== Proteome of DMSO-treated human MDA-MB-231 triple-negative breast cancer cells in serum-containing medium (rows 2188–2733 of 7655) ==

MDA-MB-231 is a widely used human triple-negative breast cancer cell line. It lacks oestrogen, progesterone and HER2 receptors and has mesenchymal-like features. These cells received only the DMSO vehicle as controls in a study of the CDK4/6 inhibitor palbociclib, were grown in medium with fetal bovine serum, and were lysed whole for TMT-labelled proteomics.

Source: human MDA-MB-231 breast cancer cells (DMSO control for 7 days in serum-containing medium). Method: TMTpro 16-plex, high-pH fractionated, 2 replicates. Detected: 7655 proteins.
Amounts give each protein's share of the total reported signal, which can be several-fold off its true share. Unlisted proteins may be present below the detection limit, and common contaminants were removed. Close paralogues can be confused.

rank,gene,accession,share (ppm)
2188,PPP2R5D,Q14738,120
2189,SDF4,Q9BRK5,120
2190,DNTTIP1,Q9H147,120
2191,CLNS1A,P54105,120
2192,LACTB2,Q53H82,120
2193,LTV1,Q96GA3,120
2194,P3H1,Q32P28,120
2195,PVR,P15151,110
2196,JAK1,P23458,110
2197,LIMS1,P48059,110
2198,FUT8,Q9BYC5,110
2199,ACSL5,Q9ULC5,110
2200,MRM3,Q9HC36,110
2201,TIMM8A,O60220,110
2202,DPYD,Q12882,110
2203,AKR1A1,P14550,110
2204,PNPLA6,Q8IY17,110
2205,PTDSS1,P48651,110
2206,TOMM5,Q8N4H5,110
2207,VPS53,Q5VIR6,110
2208,FAM91A1,Q658Y4,110
2209,HYPK,Q9NX55,110
2210,WBP4,O75554,110
2211,STAMBP,O95630,110
2212,RBM15,Q96T37,110
2213,ZCCHC8,Q6NZY4,110
2214,PARN,O95453,110
2215,HSPA13,P48723,110
2216,VIRMA,Q69YN4,110
2217,ISY1,Q9ULR0,110
2218,TIMM13,Q9Y5L4,110
2219,ACP1,P24666,110
2220,BBX,Q8WY36,110
2221,KIF20B,Q96Q89,110
2222,TUBGCP3,Q96CW5,110
2223,SYNJ2,O15056,110
2224,FKBP8,Q14318,110
2225,KEAP1,Q14145,110
2226,ME2,P23368,110
2227,ECHDC1,Q9NTX5,110
2228,MAP2K2,P36507,110
2229,MRPS18A,Q9NVS2,110
2230,UBE4B,O95155,110
2231,TWF1,Q12792,110
2232,NEDD8,Q15843,110
2233,PMM2,O15305,110
2234,PARD3,Q8TEW0,110
2235,SEPTIN11,Q9NVA2,110
2236,TNRC6B,Q9UPQ9,110
2237,DNPEP,Q9ULA0,110
2238,FKBP9,O95302,110
2239,SEPTIN10,Q9P0V9,110
2240,PPCS,Q9HAB8,110
2241,RRP8,O43159,110
2242,UHRF1,Q96T88,110
2243,SCARB2,Q14108,110
2244,SGPL1,O95470,110
2245,MED14,O60244,110
2246,PTGES2,Q9H7Z7,110
2247,WTAP,Q15007,110
2248,RMDN1,Q96DB5,110
2249,GABPA,Q06546,110
2250,CEMIP2,Q9UHN6,110
2251,MOB1B,Q7L9L4,110
2252,ATE1,O95260,110
2253,NCOR1,O75376,110
2254,MAP4K5,Q9Y4K4,110
2255,RAC1,P63000,110
2256,TRAM1,Q15629,110
2257,XPNPEP1,Q9NQW7,110
2258,ZC3H13,Q5T200,110
2259,ARHGAP21,Q5T5U3,110
2260,PURA,Q00577,110
2261,MDC1,Q14676,110
2262,NCAPG2,Q86XI2,110
2263,CBR3,O75828,110
2264,CDC40,O60508,110
2265,ARGLU1,Q9NWB6,110
2266,NT5C3A,Q9H0P0,110
2267,ELL,P55199,110
2268,UBE4A,Q14139,110
2269,IFIT3,O14879,110
2270,UBR7,Q8N806,110
2271,BIN3,Q9NQY0,110
2272,PIK3C3,Q8NEB9,110
2273,BRD8,Q9H0E9,110
2274,RNGTT,O60942,110
2275,METTL13,Q8N6R0,110
2276,DIABLO,Q9NR28,110
2277,ACAP2,Q15057,110
2278,GBP1,P32455,110
2279,TXNDC9,O14530,110
2280,LDLR,P01130,110
2281,PCIF1,Q9H4Z3,110
2282,HMGCS1,Q01581,110
2283,RPA3,P35244,110
2284,YY1,P25490,110
2285,MRPL47,Q9HD33,110
2286,DNAJC2,Q99543,110
2287,WDR74,Q6RFH5,110
2288,ZFAND1,Q8TCF1,110
2289,GNS,P15586,110
2290,CRYZL1,O95825,110
2291,MTCL2,O94964,110
2292,MRPL12,P52815,110
2293,TARS2,Q9BW92,110
2294,ANAPC1,Q9H1A4,110
2295,TFB2M,Q9H5Q4,110
2296,TM9SF2,Q99805,110
2297,PTRH2,Q9Y3E5,110
2298,SH3GLB1,Q9Y371,110
2299,TRAPPC3,O43617,110
2300,ATP5F1E,P56381,110
2301,REPS1,Q96D71,110
2302,ZNF207,O43670,110
2303,ACOT9,Q9Y305,110
2304,DNAJC11,Q9NVH1,110
2305,TONSL,Q96HA7,110
2306,ZNHIT6,Q9NWK9,110
2307,NMT2,O60551,110
2308,RHOG,P84095,110
2309,WDFY3,Q8IZQ1,110
2310,YARS2,Q9Y2Z4,110
2311,ATP5PF,P18859,110
2312,BCAT1,P54687,110
2313,AKAP1,Q92667,110
2314,MRPL11,Q9Y3B7,110
2315,SFSWAP,Q12872,110
2316,COPS5,Q92905,110
2317,ZNF512,Q96ME7,110
2318,ABHD10,Q9NUJ1,110
2319,FAH,P16930,110
2320,S100A10,P60903,110
2321,PRRC2B,Q5JSZ5,110
2322,SNX9,Q9Y5X1,110
2323,VPS26A,O75436,110
2324,NAXE,Q8NCW5,110
2325,USP16,Q9Y5T5,110
2326,PPM1F,P49593,110
2327,ATP5IF1,Q9UII2,110
2328,HEXA,P06865,110
2329,ANKFY1,Q9P2R3,110
2330,PRPS2,P11908,110
2331,SNRPE,P62304,110
2332,RASAL2,Q9UJF2,110
2333,SNTB2,Q13425,110
2334,PIN1,Q13526,110
2335,BMP2K,Q9NSY1,110
2336,DDX31,Q9H8H2,110
2337,POLR1C,O15160,110
2338,HMGA2,P52926,110
2339,TMED10,P49755,110
2340,EXOSC2,Q13868,110
2341,PRKAA1,Q13131,110
2342,SF3B4,Q15427,110
2343,RSU1,Q15404,110
2344,ACBD3,Q9H3P7,110
2345,RWDD1,Q9H446,110
2346,MAPK14,Q16539,110
2347,SNX17,Q15036,110
2348,TMSB10,P63313,110
2349,CHMP1B,Q7LBR1,110
2350,MRPL39,Q9NYK5,110
2351,ARF6,P62330,110
2352,TMEM30A,Q9NV96,110
2353,MIX23,Q4VC31,110
2354,MLKL,Q8NB16,110
2355,CHMP3,Q9Y3E7,110
2356,MRPS6,P82932,110
2357,UTP11,Q9Y3A2,110
2358,RNASEH2A,O75792,100
2359,PELO,Q9BRX2,100
2360,SLC7A5,Q01650,100
2361,WASHC4,Q2M389,100
2362,PPP1R7,Q15435,100
2363,COG3,Q96JB2,100
2364,UQCRH,P07919,100
2365,MYG1,Q9HB07,100
2366,TP53BP2,Q13625,100
2367,SPTLC1,O15269,100
2368,OCIAD1,Q9NX40,100
2369,TBC1D2,Q9BYX2,100
2370,MFAP1,P55081,100
2371,IMUP,Q9GZP8,100
2372,ZFC3H1,O60293,100
2373,ERCC2,P18074,100
2374,IVD,P26440,100
2375,SUGP1,Q8IWZ8,100
2376,DIP2B,Q9P265,100
2377,MED23,Q9ULK4,100
2378,SEC24A,O95486,100
2379,DDAH2,O95865,100
2380,TAOK3,Q9H2K8,100
2381,S100A4,P26447,100
2382,POLE3,Q9NRF9,100
2383,PUS7,Q96PZ0,100
2384,COX6C,P09669,100
2385,PIH1D1,Q9NWS0,100
2386,STK4,Q13043,100
2387,ARL1,P40616,100
2388,DPH5,Q9H2P9,100
2389,PGP,A6NDG6,100
2390,TGFBR2,P37173,100
2391,GPD1L,Q8N335,100
2392,ATP2C1,P98194,100
2393,ZNF706,Q9Y5V0,100
2394,DNAJC1,Q96KC8,100
2395,KPNA1,P52294,100
2396,RAB12,Q6IQ22,100
2397,PDP1,Q9P0J1,100
2398,RIOX2,Q8IUF8,100
2399,FKBP2,P26885,100
2400,NEK9,Q8TD19,100
2401,MED12,Q93074,100
2402,NDUFS3,O75489,100
2403,GBA1,P04062,100
2404,SPC25,Q9HBM1,100
2405,RIOK1,Q9BRS2,100
2406,OTUB1,Q96FW1,100
2407,RP2,O75695,100
2408,DNAAF10,Q96MX6,100
2409,MTPN,P58546,100
2410,GORASP2,Q9H8Y8,100
2411,PAK4,O96013,100
2412,LACTB,P83111,100
2413,CDK7,P50613,100
2414,CEP97,Q8IW35,100
2415,NELFB,Q8WX92,100
2416,RTCA,O00442,100
2417,MYDGF,Q969H8,100
2418,GAS6,Q14393,100
2419,STUB1,Q9UNE7,100
2420,SRSF2,Q01130,100
2421,ABR,Q12979,100
2422,MGA,Q8IWI9,100
2423,DCPS,Q96C86,100
2424,WIZ,O95785,100
2425,SUMF2,Q8NBJ7,100
2426,ATP5MG,O75964,100
2427,EEF1E1,O43324,100
2428,STK24,Q9Y6E0,100
2429,PTTG1IP,P53801,100
2430,NPC1,O15118,100
2431,METTL3,Q86U44,100
2432,MRPS2,Q9Y399,100
2433,NT5DC3,Q86UY8,100
2434,VPS33B,Q9H267,100
2435,PCYT2,Q99447,100
2436,PREB,Q9HCU5,100
2437,DCTN3,O75935,100
2438,MNAT1,P51948,100
2439,ORC2,Q13416,100
2440,RBM5,P52756,100
2441,PSMG1,O95456,100
2442,GID8,Q9NWU2,100
2443,WDR26,Q9H7D7,100
2444,FN1,P02751,100
2445,AAK1,Q2M2I8,100
2446,C2CD5,Q86YS7,100
2447,ZNF326,Q5BKZ1,100
2448,NFS1,Q9Y697,100
2449,LZIC,Q8WZA0,100
2450,SOAT1,P35610,100
2451,CIAO1,O76071,100
2452,COMT,P21964,100
2453,USP34,Q70CQ2,100
2454,UTP23,Q9BRU9,100
2455,GPRC5A,Q8NFJ5,100
2456,FAM114A2,Q9NRY5,100
2457,TM9SF4,Q92544,100
2458,TSEN34,Q9BSV6,100
2459,TIAL1,Q01085,100
2460,PSMD10,O75832,100
2461,NDUFAF4,Q9P032,99
2462,GYS1,P13807,99
2463,OXA1L,Q15070,99
2464,RAB2A,P61019,99
2465,AAAS,Q9NRG9,99
2466,UBE2S,Q16763,99
2467,PHAX,Q9H814,99
2468,PMVK,Q15126,99
2469,VAMP7,P51809,99
2470,PTPN14,Q15678,99
2471,GTF2E2,P29084,99
2472,ARL3,P36405,99
2473,TMX2,Q9Y320,99
2474,PPP2CA,P67775,99
2475,ATL2,Q8NHH9,99
2476,CETN2,P41208,99
2477,MRPL19,P49406,99
2478,GCLC,P48506,99
2479,SFXN3,Q9BWM7,99
2480,LIG4,P49917,98
2481,LLGL1,Q15334,98
2482,PCK2,Q16822,98
2483,CDK6,Q00534,98
2484,VPS13A,Q96RL7,98
2485,CAMSAP1,Q5T5Y3,98
2486,DCTN4,Q9UJW0,98
2487,LCP1,P13796,98
2488,KIN,O60870,98
2489,RDH11,Q8TC12,98
2490,MED24,O75448,98
2491,PACS1,Q6VY07,98
2492,SERPINB9,P50453,98
2493,STRN,O43815,98
2494,TATDN1,Q6P1N9,98
2495,OAS3,Q9Y6K5,98
2496,MYCBP,Q99417,98
2497,TRIP13,Q15645,97
2498,NUMB,P49757,97
2499,SYNE2,Q8WXH0,97
2500,SIPA1L3,O60292,97
2501,EXOC6B,Q9Y2D4,97
2502,TEX10,Q9NXF1,97
2503,TTC4,O95801,97
2504,DERA,Q9Y315,97
2505,SUCLG1,P53597,97
2506,NUSAP1,Q9BXS6,97
2507,PRRC1,Q96M27,97
2508,TELO2,Q9Y4R8,97
2509,MYEF2,Q9P2K5,97
2510,NAPRT,Q6XQN6,97
2511,CCDC12,Q8WUD4,97
2512,PSMG2,Q969U7,97
2513,ME1,P48163,97
2514,ELOC,Q15369,97
2515,PAIP1,Q9H074,97
2516,MRPL15,Q9P015,97
2517,SRA1,Q9HD15,96
2518,RAB6A,P20340,96
2519,YAP1,P46937,96
2520,HMBS,P08397,96
2521,POLR2E,P19388,96
2522,THOC6,Q86W42,96
2523,RASA3,Q14644,96
2524,ASPSCR1,Q9BZE9,96
2525,CWC22,Q9HCG8,96
2526,INCENP,Q9NQS7,96
2527,SNAP29,O95721,96
2528,EMC8,O43402,96
2529,SCAF8,Q9UPN6,96
2530,ATP6V0A1,Q93050,96
2531,PITPNA,Q00169,96
2532,POLR3B,Q9NW08,96
2533,ZNF330,Q9Y3S2,96
2534,MAP3K7,O43318,96
2535,CHAF1B,Q13112,96
2536,SPEN,Q96T58,96
2537,ACYP1,P07311,96
2538,YBX3,P16989,96
2539,TBC1D9B,Q66K14,96
2540,RIPOR1,Q6ZS17,96
2541,WDR70,Q9NW82,96
2542,SYAP1,Q96A49,96
2543,CBX8,Q9HC52,96
2544,FAM98A,Q8NCA5,96
2545,PREPL,Q4J6C6,96
2546,PPP2R1B,P30154,95
2547,OXCT1,P55809,95
2548,HNRNPLL,Q8WVV9,95
2549,SOX9,P48436,95
2550,RAPGEF6,Q8TEU7,95
2551,RCOR1,Q9UKL0,95
2552,COIL,P38432,95
2553,CLPB,Q9H078,95
2554,METAP1,P53582,95
2555,CSTF2,P33240,95
2556,EDIL3,O43854,95
2557,VPS33A,Q96AX1,94
2558,SERF2,P84101,94
2559,BRAT1,Q6PJG6,94
2560,KNSTRN,Q9Y448,94
2561,SP1,P08047,94
2562,RAF1,P04049,94
2563,PFN2,P35080,94
2564,EP400,Q96L91,94
2565,STXBP1,P61764,94
2566,MAN2B1,O00754,94
2567,BROX,Q5VW32,94
2568,NAV3,Q8IVL0,93
2569,SLC27A4,Q6P1M0,93
2570,EGLN1,Q9GZT9,93
2571,PLPBP,O94903,93
2572,LSM12,Q3MHD2,93
2573,INTS7,Q9NVH2,93
2574,BUB1B,O60566,93
2575,SMG1,Q96Q15,93
2576,GOLM1,Q8NBJ4,93
2577,MICOS13,Q5XKP0,93
2578,LIN7C,Q9NUP9,93
2579,AFAP1L2,Q8N4X5,93
2580,MRPL45,Q9BRJ2,93
2581,GTF2A2,P52657,93
2582,GLTP,Q9NZD2,92
2583,UPF3B,Q9BZI7,92
2584,ABCC4,O15439,92
2585,SNRNP40,Q96DI7,92
2586,PFDN4,Q9NQP4,92
2587,NFU1,Q9UMS0,92
2588,PIP4K2C,Q8TBX8,92
2589,SKIC8,Q9GZS3,92
2590,CTSA,P10619,92
2591,MGME1,Q9BQP7,92
2592,NAA35,Q5VZE5,92
2593,NT5C2,P49902,92
2594,CERT1,Q9Y5P4,92
2595,NUB1,Q9Y5A7,92
2596,FRG1,Q14331,92
2597,CPPED1,Q9BRF8,92
2598,NDC1,Q9BTX1,92
2599,CDC123,O75794,91
2600,SMC5,Q8IY18,91
2601,NUDCD2,Q8WVJ2,91
2602,IFIT2,P09913,91
2603,MRPS7,Q9Y2R9,91
2604,MPST,P25325,91
2605,DCTN6,O00399,91
2606,HCCS,P53701,91
2607,IFIT5,Q13325,91
2608,TMCO1,Q9UM00,91
2609,PRORP,O15091,90
2610,AASDHPPT,Q9NRN7,90
2611,PTMS,P20962,90
2612,HERC5,Q9UII4,90
2613,PRC1,O43663,90
2614,RPP38,P78345,90
2615,DAPK3,O43293,90
2616,NDUFV2,P19404,90
2617,KIAA1143,Q96AT1,90
2618,COPS6,Q7L5N1,90
2619,KCTD12,Q96CX2,90
2620,ACBD5,Q5T8D3,90
2621,SEL1L,Q9UBV2,90
2622,TMED5,Q9Y3A6,90
2623,NUP43,Q8NFH3,90
2624,SLC25A1,P53007,90
2625,LSM4,Q9Y4Z0,90
2626,NECTIN2,Q92692,89
2627,AP1G2,O75843,89
2628,CHMP4A,Q9BY43,89
2629,UBE2C,O00762,89
2630,ADD1,P35611,89
2631,POLR3C,Q9BUI4,89
2632,PSMB10,P40306,89
2633,PIK3R4,Q99570,89
2634,SPTLC2,O15270,89
2635,EXOSC1,Q9Y3B2,89
2636,DBR1,Q9UK59,89
2637,MLH1,P40692,89
2638,SEC11A,P67812,89
2639,PRPS1,P60891,89
2640,STAU2,Q9NUL3,89
2641,FAU,P62861,89
2642,ITPA,Q9BY32,89
2643,FKBP15,Q5T1M5,89
2644,PTBP2,Q9UKA9,89
2645,EEF1A2,Q05639,89
2646,ALDOC,P09972,88
2647,BAZ2A,Q9UIF9,88
2648,STARD13,Q9Y3M8,88
2649,SH3GLB2,Q9NR46,88
2650,JMJD1C,Q15652,88
2651,CYB5R1,Q9UHQ9,88
2652,MTMR1,Q13613,88
2653,ZNF598,Q86UK7,88
2654,GNA13,Q14344,88
2655,NCSTN,Q92542,88
2656,GYG1,P46976,88
2657,EPG5,Q9HCE0,88
2658,TRNT1,Q96Q11,88
2659,TOMM22,Q9NS69,88
2660,EXOC3,O60645,88
2661,VAV2,P52735,88
2662,SPR,P35270,88
2663,MET,P08581,88
2664,CDKAL1,Q5VV42,88
2665,PACSIN3,Q9UKS6,88
2666,TMEM263,Q8WUH6,88
2667,SQSTM1,Q13501,88
2668,FILIP1L,Q4L180,88
2669,CSNK2A2,P19784,88
2670,PIP5K1A,Q99755,88
2671,NAA16,Q6N069,88
2672,UFM1,P61960,88
2673,MRPS35,P82673,88
2674,CNPY2,Q9Y2B0,87
2675,CHTOP,Q9Y3Y2,87
2676,CDCA8,Q53HL2,87
2677,HEATR5B,Q9P2D3,87
2678,APPL1,Q9UKG1,87
2679,FHIP2A,Q5W0V3,87
2680,PCF11,O94913,87
2681,NCAPD3,P42695,87
2682,WBP2,Q969T9,87
2683,PLAUR,Q03405,87
2684,OTULIN,Q96BN8,87
2685,PI4K2A,Q9BTU6,87
2686,KANK2,Q63ZY3,87
2687,NEPRO,Q6NW34,87
2688,HINT2,Q9BX68,86
2689,IFI35,P80217,86
2690,WDR6,Q9NNW5,86
2691,BRK1,Q8WUW1,86
2692,SMAP2,Q8WU79,86
2693,PARP2,Q9UGN5,86
2694,WDFY1,Q8IWB7,86
2695,PRKACA,P17612,86
2696,CDK4,P11802,86
2697,NELFCD,Q8IXH7,86
2698,BRAP,Q7Z569,86
2699,NENF,Q9UMX5,86
2700,PTGR2,Q8N8N7,86
2701,MCCC1,Q96RQ3,86
2702,ZWILCH,Q9H900,86
2703,PRPSAP2,O60256,86
2704,GNB1L,Q9BYB4,86
2705,GPAT3,Q53EU6,86
2706,NUP58,Q9BVL2,86
2707,RPS26,P62854,86
2708,ZNF644,Q9H582,85
2709,ANKRD28,O15084,85
2710,MRPS15,P82914,85
2711,DNAJC10,Q8IXB1,85
2712,METTL14,Q9HCE5,85
2713,PURB,Q96QR8,85
2714,CHD2,O14647,85
2715,PUM2,Q8TB72,85
2716,SLC29A1,Q99808,85
2717,PIK3C2A,O00443,85
2718,IDI1,Q13907,85
2719,SPCS3,P61009,85
2720,TDRD3,Q9H7E2,85
2721,MAPRE2,Q15555,85
2722,THEM6,Q8WUY1,85
2723,TCEAL4,Q96EI5,84
2724,WASHC5,Q12768,84
2725,SEC24B,O95487,84
2726,CD2BP2,O95400,84
2727,UBXN4,Q92575,84
2728,RAB11FIP5,Q9BXF6,84
2729,DIS3L2,Q8IYB7,84
2730,ECT2,Q9H8V3,84
2731,NACC1,Q96RE7,84
2732,CAMK2D,Q13557,84
2733,SMG8,Q8ND04,84